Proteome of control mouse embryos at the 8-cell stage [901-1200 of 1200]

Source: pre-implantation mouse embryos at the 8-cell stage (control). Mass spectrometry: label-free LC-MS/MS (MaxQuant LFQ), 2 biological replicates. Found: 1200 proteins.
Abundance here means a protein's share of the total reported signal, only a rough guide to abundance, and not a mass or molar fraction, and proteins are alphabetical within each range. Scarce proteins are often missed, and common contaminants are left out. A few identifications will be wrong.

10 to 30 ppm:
Aaas
Acot13
Acsl4
Adpgk
Amacr
Ankfy1
Ap2a1
Ap2b1
Arl2
Arpc3
Arpc5l
Atl2
Bpnt1
Bzw1
Cab39
Cd2ap
Clpb
Crabp2/Crabp1
Csad
Cul2
Dad1
Dcp1a
Dctn1
Dpp3
Eif2ak4
Eif3a
Eif3e
Eif3m
Eif4e
Eif4g2
Eif4h
Eif6
Fam162a
Flna
Fubp1
Gale
Gdi1
Golga2
Gpx1
Huwe1
Iah1
Khdc1a/Khdc1c
Kyat3
Lrrc59
Lsm1
Lyplal1
Mcm5
Micu1
Msh6
Naa16
Naalad2
Nedd8
Pabpn1
Pak1
Parp4
Pex11b
Pfdn6
Pgls
Pmm2
Ppp4r1
Prkar2a
Psma1
Psmd12
Psme3
Rab32
Rab8a
Rala
Relch
Rpl5
Rps21
Rps5
Rraga/Rragb
Rrm1
Scamp3
Sec61a1/Sec61a2
Septin2
Septin7
Slc44a2
Slc45a3
Spag1
Tcl1b3
Tmem168
Top1
Top2a
Tpm3/Tpm1/Tpm2
Trip13
Trnt1
Tusc3
Uqcrb
Wdr11
Wsb1
Xpnpep1

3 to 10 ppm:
Abcb6
Abcf3
Abr
Acadl
Acot9/Acot10
Actr1a
Acyp1
Aimp2
Akap9
Aldh3a2
Amdhd2
Arf3/Arf1/Arf2
Atad3a
Atg12
Atp5mf
Blvra
C2cd5
Cbx1
Ccdc186
Chmp5
Cnn3
Cnot9
Cox5b
Cpne1
Csnk2a2
Ctnnd1
Ctsd
Cyfip1
Dcaf8
Dctpp1
Dhodh
Dhx9
Dnajc11
Dnpep
Efl1
Eftud2
Eif1/Eif1b
Eif2b5
Eps15l1
Fam241b
Fdps
Flii
Fmnl3
Gfer
Gfm1
Glod4
Gltp
Gnb2
Got1
Gpx4
Hadh
Hmgb1
Hnrnpul2
Impa1
Iqgap2
Ireb2
Itpa
Kgd4
Kif11
Kif2a
Kif5b
Lpcat1
Lrpprc
Lrrc57
Lsm14b
Lsm5
Lsm6
Lztfl1
Manf
Mpst
Mthfd2
Mtx1
Nae1
Ncbp1
Ndufa12
Ndufb4
Ndufb5
Ndufc2
Nhlrc2
Nit2
Nomo1
Npl
Nucb1
Nudt9
Nup107
Oosp1
Osbpl8
Osbpl9
Ostf1
Ovgp1
Pcid2
Pcmt1
Pde3a
Pdk3
Pdlim1
Pdpr
Pigk
Pik3c3
Pisd
Pitpna
Polr1c
Ppih
Prdx6
Prpf19
Psmc3
Psmd8
Ptpn18
Ptrhd1
Ester hydrolase C11orf54 homolog (Q91V76)
Rab10
Rab22a
Rab38
Rab3a
Rab9a
Rad51
Rfpl4a
Rhot2
Rmdn1
Rnf170
Rnh1
Rock1
Rpl27
Rpl35a
Rps28
RTRAF
Samhd1
Sbds
Sbno1
Selenos
Sil1
Sirt2
Slc30a3
Slc7a6os
Smc4
Snrpe
Sptbn1
Ssbp1
Surf4
Tmed2
Trappc12
Tsfm
Ttc1
Ttc5
Twf1
Ube4b
Ubqln2
Ubr2
Ufd1
Umps
Usp10
Usp47
Vamp4
Vars1
Vcpip1
Zbtb8os
Zpr1
Zwilch

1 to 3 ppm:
Abcd3
Abhd6
Abl2
Acbd7
Aurka
Chp1
Cutc
Dlgap5
Dusp12
Eif2b2
Gga3
Gpcpd1
Grpel1
Guk1
Hectd3
Hnrnpf
Hras/Kras/Nras
Ilf2
Kif4
Ldhd
Mad1l1
Mdm4
Myo1c
Ndufb10
Nup35
Oat
Pcyox1
Pdk1
Prxl2a
Rpia
Sel1l
Senp8
Snapin
Timm23
Timm50
Tln2
Tollip
Uba3
Usp19

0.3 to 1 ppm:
Atp6v1d
Cpox
Dennd4c
Ern1
Mia2
Napg
Ptgis
Srp14
Stambp
Tmem245
Wdr20

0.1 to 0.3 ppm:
Prim1